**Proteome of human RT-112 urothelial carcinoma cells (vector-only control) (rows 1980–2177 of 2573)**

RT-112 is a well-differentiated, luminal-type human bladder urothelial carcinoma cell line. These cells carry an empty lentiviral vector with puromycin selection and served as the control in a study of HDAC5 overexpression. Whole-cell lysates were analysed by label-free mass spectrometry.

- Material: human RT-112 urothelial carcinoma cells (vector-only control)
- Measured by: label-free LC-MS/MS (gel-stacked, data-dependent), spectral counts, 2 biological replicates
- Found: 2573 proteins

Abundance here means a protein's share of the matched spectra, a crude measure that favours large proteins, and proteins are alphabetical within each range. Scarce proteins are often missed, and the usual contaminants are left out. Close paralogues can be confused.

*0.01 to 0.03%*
symbol,protein
ABHD14B,Putative protein-lysine deacylase ABHD14B
ADGRG6,Adhesion G-protein coupled receptor G6
ADISSP,Adipose-secreted signaling protein
ADNP,Activity-dependent neuroprotector homeobox protein
AGFG1,Arf-GAP domain and FG repeat-containing protein 1
AGK,"Acylglycerol kinase, mitochondrial"
AHCTF1,Protein ELYS
ALDH4A1,"Delta-1-pyrroline-5-carboxylate dehydrogenase, mitochondrial"
ANAPC1,Anaphase-promoting complex subunit 1
ANAPC4,Anaphase-promoting complex subunit 4
ANP32E,Acidic leucine-rich nuclear phosphoprotein 32 family member E
APOO,MICOS complex subunit MIC26
ARF5,ADP-ribosylation factor 5
ARFGAP2,ADP-ribosylation factor GTPase-activating protein 2
ARFIP1,Arfaptin-1
ARPC5,Actin-related protein 2/3 complex subunit 5
ATG9A,Autophagy-related protein 9A
ATXN2L,Ataxin-2-like protein
BCAS1,Breast carcinoma-amplified sequence 1
BMS1,Ribosome biogenesis protein BMS1 homolog
BRD4,Bromodomain-containing protein 4
BRIX1,Ribosome biogenesis protein BRX1 homolog
CDC42BPB,Serine/threonine-protein kinase MRCK beta
CDH3,Cadherin-3
CELF1,CUGBP Elav-like family member 1
CERS6,Ceramide synthase 6
CHCHD3,MICOS complex subunit MIC19
CIB1,Calcium and integrin-binding protein 1
CIRBP,Cold-inducible RNA-binding protein
COG1,Conserved oligomeric Golgi complex subunit 1
COG7,Conserved oligomeric Golgi complex subunit 7
COMMD3,COMM domain-containing protein 3
COMMD4,COMM domain-containing protein 4
CRYZ,Quinone oxidoreductase
CTSB,Cathepsin B
CUL5,Cullin-5
DCPS,m7GpppX diphosphatase
DCTN3,Dynactin subunit 3
DDR1,Epithelial discoidin domain-containing receptor 1
DEK,Protein DEK
DERA,Deoxyribose-phosphate aldolase
DGKA,Diacylglycerol kinase alpha
DHFR,Dihydrofolate reductase
DNPH1,5-hydroxymethyl-dUMP N-hydrolase
EARS2,"Nondiscriminating glutamyl-tRNA synthetase EARS2, mitochondrial"
EEF1A2,Elongation factor 1-alpha 2
EHHADH,Peroxisomal bifunctional enzyme
EPHA1,Ephrin type-A receptor 1
ERLIN1,Erlin-1
ESRRA,Steroid hormone receptor ERR1
EXOC5,Exocyst complex component 5
FAM114A1,Protein NOXP20
FBXO22,F-box only protein 22
FERMT1,Fermitin family homolog 1
FOXK1,Forkhead box protein K1
FOXRED1,FAD-dependent oxidoreductase domain-containing protein 1
GAA,Lysosomal alpha-glucosidase
GALNT1,Polypeptide N-acetylgalactosaminyltransferase 1
GBE1,"1,4-alpha-glucan-branching enzyme"
GPX2,Glutathione peroxidase 2
GPX4,Phospholipid hydroperoxide glutathione peroxidase GPX4
GSR,"Glutathione reductase, mitochondrial"
HGS,Hepatocyte growth factor-regulated tyrosine kinase substrate
HIP1R,Huntingtin-interacting protein 1-related protein
HRAS,GTPase HRas
HSPBP1,Hsp70-binding protein 1
IBA57,"Iron-sulfur cluster assembly factor IBA57, mitochondrial"
IDH3G,"Isocitrate dehydrogenase [NAD] subunit gamma, mitochondrial"
IMPA1,Inositol monophosphatase 1
IMPDH1,Inosine-5'-monophosphate dehydrogenase 1
INTS14,Integrator complex subunit 14
INTS7,Integrator complex subunit 7
IPO8,Importin-8
IST1,IST1 homolog
IWS1,Protein IWS1 homolog
LAMTOR2,Ragulator complex protein LAMTOR2
LARP4B,La-related protein 4B
LMO7,LIM domain only protein 7
LPCAT4,Lysophospholipid acyltransferase LPCAT4
LPP,Lipoma-preferred partner
LSM12,Protein LSM12
LYPLAL1,Lysophospholipase-like protein 1
MAGOH,Protein mago nashi homolog
MARCHF5,E3 ubiquitin-protein ligase MARCHF5
MEMO1,Protein MEMO1
MET,Hepatocyte growth factor receptor
MFN1,Mitofusin-1
MGAT2,"Alpha-1,6-mannosyl-glycoprotein 2-beta-N-acetylglucosaminyltransferase"
MICU2,"Calcium uptake protein 2, mitochondrial"
MOB4,MOB-like protein phocein
MOV10,Helicase MOV-10
MRPL13,Large ribosomal subunit protein uL13m
MRPL3,Large ribosomal subunit protein uL3m
MRPL38,Large ribosomal subunit protein mL38
MRPL45,Large ribosomal subunit protein mL45
MRPS18B,Small ribosomal subunit protein mS40
MRPS25,Small ribosomal subunit protein mS25
MRPS35,Small ribosomal subunit protein mS35
MTHFD2,"Bifunctional methylenetetrahydrofolate dehydrogenase/cyclohydrolase, mitochondrial"
MTO1,"5-taurinomethyluridine-[tRNA] synthase subunit MTO1, mitochondrial"
NCDN,Neurochondrin
NDUFB3,NADH dehydrogenase [ubiquinone] 1 beta subcomplex subunit 3
NEDD4,E3 ubiquitin-protein ligase NEDD4
NF1,Neurofibromin
NGDN,Neuroguidin
NOC2L,Nucleolar complex protein 2 homolog
NPC1,NPC intracellular cholesterol transporter 1
NSA2,Ribosome biogenesis protein NSA2 homolog
NT5C3A,Cytosolic 5'-nucleotidase 3A
NUCB2,Nucleobindin-2
NUP58,Nucleoporin p58/p45
NUP62,Nuclear pore glycoprotein p62
OGA,Protein O-GlcNAcase
OSBPL8,Oxysterol-binding protein-related protein 8
OXA1L,Mitochondrial inner membrane protein OXA1L
P3H2,Prolyl 3-hydroxylase 2
P4HA2,Prolyl 4-hydroxylase subunit alpha-2
PAF1,RNA polymerase II-associated factor 1 homolog
PDLIM5,PDZ and LIM domain protein 5
PEX11B,Peroxisomal membrane protein 11B
PFDN5,Prefoldin subunit 5
PHPT1,14 kDa phosphohistidine phosphatase
PIGK,GPI-anchor transamidase
PIK3C2A,Phosphatidylinositol 4-phosphate 3-kinase C2 domain-containing subunit alpha
PIP4K2C,Phosphatidylinositol 5-phosphate 4-kinase type-2 gamma
POLD2,DNA polymerase delta subunit 2
POLR1E,DNA-directed RNA polymerase I subunit RPA49
POLR2C,DNA-directed RNA polymerase II subunit RPB3
PPFIA1,Liprin-alpha-1
PPIH,Peptidyl-prolyl cis-trans isomerase H
PPP2R5D,Serine/threonine-protein phosphatase 2A 56 kDa regulatory subunit delta isoform
PREB,Guanine nucleotide-exchange factor SEC12
PSAT1,Phosphoserine aminotransferase
PSMF1,Proteasome inhibitor PI31 subunit
RAB43,Ras-related protein Rab-43
RABL6,Rab-like protein 6
RALB,Ras-related protein Ral-B
RANBP1,Ran-specific GTPase-activating protein
RBM42,RNA-binding protein 42
RNASEH2A,Ribonuclease H2 subunit A
RPA2,Replication protein A 32 kDa subunit
RPIA,Ribose-5-phosphate isomerase
RPL21,Large ribosomal subunit protein eL21
RPL24,Large ribosomal subunit protein eL24
RPL35,Large ribosomal subunit protein uL29
S100A13,Protein S100-A13
S100A14,Protein S100-A14
SAR1A,Small COPII coat GTPase SAR1A
SCARB2,Lysosome membrane protein 2
SEPTIN10,Septin-10
SF3B6,Splicing factor 3B subunit 6
SLC12A2,Solute carrier family 12 member 2
SLC27A4,Long-chain fatty acid transport protein 4
SLC29A1,Equilibrative nucleoside transporter 1
SLC35A4,SLC35A4 upstream open reading frame protein
SMC6,Structural maintenance of chromosomes protein 6
SNRPD3,Small nuclear ribonucleoprotein Sm D3
SNW1,SNW domain-containing protein 1
SPPL2A,Signal peptide peptidase-like 2A
SPRYD7,SPRY domain-containing protein 7
SSR1,Translocon-associated protein subunit alpha
STAG1,Cohesin subunit SA-1
STAT3,Signal transducer and activator of transcription 3
STING1,Stimulator of interferon genes protein
STRN,Striatin
STX16,Syntaxin-16
STX18,Syntaxin-18
SUZ12,Polycomb protein SUZ12
SYAP1,Synapse-associated protein 1
SYNGR1,Synaptogyrin-1
SYNJ2BP,Synaptojanin-2-binding protein
TFG,Protein TFG
THOC3,THO complex subunit 3
THOC5,THO complex subunit 5
TM9SF4,Transmembrane 9 superfamily member 4
TMED2,Transmembrane emp24 domain-containing protein 2
TOM1,Target of Myb1 membrane trafficking protein
TPD52,Tumor protein D52
TPRKB,EKC/KEOPS complex subunit TPRKB
TRIM33,E3 ubiquitin-protein ligase TRIM33
TRMT1,tRNA (guanine(26)-N(2))-dimethyltransferase
TUBA1A,Tubulin alpha-1A chain
TXNL1,Thioredoxin-like protein 1
TXNRD2,"Thioredoxin reductase 2, mitochondrial"
UBLCP1,Ubiquitin-like domain-containing CTD phosphatase 1
UTP25,U3 small nucleolar RNA-associated protein 25 homolog
UTP3,Something about silencing protein 10
VAC14,Protein VAC14 homolog
VPS39,Vam6/Vps39-like protein
VRK1,Serine/threonine-protein kinase VRK1
WBP11,WW domain-binding protein 11
WDHD1,WD repeat and HMG-box DNA-binding protein 1
WDR18,WD repeat-containing protein 18
XPO4,Exportin-4
YTHDF2,YTH domain-containing family protein 2
ZCCHC8,Zinc finger CCHC domain-containing protein 8
ZDHHC5,Palmitoyltransferase ZDHHC5
ZNF326,DBIRD complex subunit ZNF326